== EIF2AK1 – Eukaryotic translation initiation factor 2-alpha kinase 1, Homo sapiens [Q9BQI3] ==

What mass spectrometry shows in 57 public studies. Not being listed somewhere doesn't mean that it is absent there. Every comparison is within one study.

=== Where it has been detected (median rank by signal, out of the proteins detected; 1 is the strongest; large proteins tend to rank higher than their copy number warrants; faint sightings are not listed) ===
- bone marrow reticulocytes | #450 of 1700 (1 study)
- pelvis bone marrow | #2000 of 5500 (1 study)
- pelvis | #2000 of 5400 (1 study)
- vertebra bone marrow | #2000 of 5400 (1 study)
- vertebra | #2300 of 5700 (1 study)
- skull | #2300 of 5100 (1 study)
- iPSC-derived cardiomyocytes | #3800 of 11000 (1 study)
- MOLM-13 cells | #2400 of 3800 (1 study)
- RC-K8 cells | #3700 of 7800 (1 study)
- A431 cells | #3900 of 7900 (1 study)
- blastocyst | #3600 of 5800 (1 study)
- K562 cells | #4000 of 6800 (6 studies, 2500 to 4900)
- SW480 cells | #4100 of 6900 (1 study)
- SK-BR-3 cells | #3700 of 5600 (1 study)
- HEK293T cells | #4500 of 7700 (2 studies, 4200 to 4800)
- BT-474 cells | #3900 of 5600 (1 study)
- NALM-6 cells | #4700 of 8100 (1 study)
- MCF7 cells | #4600 of 7800 (1 study)
- H460 cells | #4400 of 6500 (1 study)
- HCT116 cells | #4800 of 7400 (3 studies, 4200 to 5900)
- induced pluripotent stem cells | #5200 of 8700 (2 studies, 4800 to 5600)
- HAP1 cells | #4900 of 7900 (2 studies, 4400 to 5500)
- HEK293 cells | #4900 of 7700 (3 studies, 4500 to 6300)
- SUM159PT cells | #4800 of 7200 (1 study)
- HMC3 cells | #5100 of 8200 (1 study)
- U2OS cells | #5100 of 8000 (1 study)
- Jurkat cells | #5100 of 7500 (1 study)
- HEK293 Flp-In cells | #5500 of 8400 (1 study)
- LS180 cells | #6300 of 11000 (1 study)

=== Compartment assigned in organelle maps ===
- actin cytoskeleton, cytosol | HEK293 cells
- cytosol | HEK293 cells

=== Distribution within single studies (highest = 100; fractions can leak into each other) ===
- T47D cells 100, HCC1419 cells 71, MCF7 cells 71, MDA-MB-157 cells 52, down to HCC1143 cells 40
- ALL-PO cells 100, TANOUE cells 78, A3 cells 72, HPB-ALL cells 62, down to MOLT-3 cells 29
- A431 cells 100, MCF7 cells 68, K562 cells 61, Jurkat cells 42, down to LPS141 cells 39
- bone marrow reticulocytes 100

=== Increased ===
- IFN-beta deltaS13 10x vs mock [human A549 lung epithelial cells carrying an ISG15-promoter Renilla reporter (AIR cells)]: 1.5-fold (n=3)
- EBV infection (2 days) vs uninfected [primary B cells isolated from human peripheral blood and cultured]: 1.8-fold (n=3)
- late basophilic stage vs proerythroblast/early basophilic stage [FACS-sorted erythroid cells from in vitro differentiation of human CD34+ hematopoietic stem and progenitor cells]: 2.1-fold (n=4)
- polychromatophilic stage vs late basophilic stage [FACS-sorted erythroid cells from in vitro differentiation of human CD34+ hematopoietic stem and progenitor cells]: 2.7-fold (n=4)
- orthochromatic stage vs polychromatophilic stage [FACS-sorted erythroid cells from in vitro differentiation of human CD34+ hematopoietic stem and progenitor cells]: 2.1-fold (n=4)
- MG132 vs untreated, in wild type [cytosolic fraction of human HEK293 cells]: 2.1-fold (n=3)
- chronic heat stress 39 °C for 1 day vs 37 °C, wild type [human HEK293T cells]: 2.2-fold (n=3)
- elesclomol with CuCl2 vs vehicle (DMSO) [human HT-1080 fibrosarcoma cells]: 1.7-fold (n=3)
- DMAG-17 (3 days) vs untreated [proliferative early-passage human IMR90 lung fibroblasts]: 1.6-fold (n=3)
- 8 uM Bortezomib (4 h) vs untreated, proliferative cells [human IMR90 lung fibroblasts]: 2.1-fold (n=4)
- 8 uM Bortezomib (4 h) vs untreated, senescent cells [human IMR90 lung fibroblasts]: 2.2-fold (n=4)
- iPSC 201B7 vs parental dermal fibroblasts [human induced pluripotent stem cells 201B7 vs human dermal fibroblasts HDF1388 in culture]: quantified only in iPSC (n=3)
- long-term estrogen deprivation vs parental regular medium [human MCF7 breast cancer cells]: 1.7-fold (n=3)
- 3 nM carfilzomib (16 h) vs DMSO [human OPM2 multiple myeloma cells]: 2.4-fold (n=3)
- hypoxia vs normoxia, both at pH 6.4 [human SW1222 colorectal cancer cells]: 1.7-fold (n=3)

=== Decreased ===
- WEHI-092 (10 µM, 6 h) vs DMSO [human DLD-1 colorectal cancer cells]: 1.6-fold (n=5)
- WEHI-092 (6 h) vs DMSO [human DLD-1 colorectal adenocarcinoma cells]: 1.6-fold (n=5)
- BI03058451 (1 µM, 24 h) vs DMSO [human HEK293 cells]: 2-fold (n=3)
- cycloheximide (100 µg/ml, 24 h) vs DMSO [human HEK293 cells]: 2-fold (n=3)
- CC-885 (1 µM, 24 h) vs DMSO [human HEK293 cells]: 1.9-fold (n=3)
- PHD2 and GSTP1 double knockout vs control [human HT29 colorectal cancer cells]: 1.8-fold (n=3)
- differentiation day 3 (72 h) vs proliferating myoblasts (day -1) [immortalized human KM155C25 skeletal muscle satellite cells]: 1.3-fold (n=3)
- differentiation day 4 (96 h) vs proliferating myoblasts (day -1) [immortalized human KM155C25 skeletal muscle satellite cells]: 1.4-fold (n=3)
- compound T (48 h) vs DMSO [human LNCaP cells]: 1.7-fold (n=3)
- PRLX-93936 (500 nM, 10 h) vs DMSO [human PANC-1 pancreatic cancer cells]: 1.6-fold (n=3)
- day 3 vs day 0 of neuronal induction, 2D culture [human ReNcell neural stem cells differentiated into neurons]: 1.4-fold (n=2)
- day 8 vs day 0 of neuronal induction, 2D culture [human ReNcell neural stem cells differentiated into neurons]: 1.3-fold (n=2)
- differentiation for 10 days vs undifferentiated, wild type [human SH-SY5Y neuroblastoma cells]: 1.7-fold (n=3)

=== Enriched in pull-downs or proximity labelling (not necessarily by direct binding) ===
- INTS13 C-terminal deletion pull-down vs GFP control, normal growth [tandem affinity purifications from human HEK Flp-In cells]: quantified only in INTS13 normal (n=4)
- APEX2-ULK1 vs APEX2 alone, both with non-targeting siRNA [APEX2 proximity-labelling streptavidin pull-downs from human HEK293 Flp-In T-REx cells]: 3.4-fold (n=3)
- FLAG-USP19 pull-down vs FLAG-MXRA8 pull-down [anti-FLAG pull-downs from human HEK293T cells]: quantified only in USP19 bait (n=4)
- NS4B BioID vs negative control [BioID proximity-labelled proteins from human T-REx HEK293 cells]: quantified only in NS4B (n=4)
- APEX2-ULK1 wild type vs APEX2 alone, both tethered to mitochondria [APEX2 proximity-labelling streptavidin pull-downs from human U2OS Flp-In T-REx cells expressing mitochondria-anchored FRB-FIS1]: 3.3-fold (n=3)

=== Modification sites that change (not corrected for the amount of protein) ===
- S258 phosphorylation (Q9BQI3): hypoxia and glucose deprivation vs normoxia and glucose-replete [human 5637 bladder cancer cells]: 2-fold lower (n=3)
- S258 phosphorylation (Q9BQI3): 10% serum (10 min) vs untreated [human MIA PaCa-2 cells]: 31-fold lower (n=4)
- S258 phosphorylation (Q9BQI3): 2 µM rosiglitazone vs solvent control [differentiated human SGBS adipocytes at day 12]: 3.4-fold higher (n=4)
- S258 phosphorylation (Q9BQI3): hypoxia and glucose deprivation vs normoxia and glucose-replete [human T24 bladder cancer cells]: 3-fold lower (n=3)